# Equus caballus KRT18 – Keratin 18 [A0A9L0QY80]

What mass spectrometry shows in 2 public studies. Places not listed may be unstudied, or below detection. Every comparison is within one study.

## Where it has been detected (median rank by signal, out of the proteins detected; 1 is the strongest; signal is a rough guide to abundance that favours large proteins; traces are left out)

* yolk sac fluid; rank 12 of 660 (1 study)
* uterine fluid; rank 180 of 360 (1 study)
* left atrium; rank 1400 of 2500 (1 study)